# Rhodotorula toruloides RHTO_03087 (Ribonucloprotein)

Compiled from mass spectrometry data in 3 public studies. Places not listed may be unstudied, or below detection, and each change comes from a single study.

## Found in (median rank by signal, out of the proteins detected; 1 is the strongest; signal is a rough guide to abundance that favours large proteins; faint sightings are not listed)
cultured cells — no. 590 of 2800 (3 studies, 560 to 650)

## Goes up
120 h stationary phase vs 48 h exponential phase [Rhodotorula toruloides cells grown on xylose in batch bioreactors]: 1.6× (n=3)
168 h late stationary phase vs 48 h exponential phase [Rhodotorula toruloides cells grown on xylose in batch bioreactors]: 1.5× (n=3)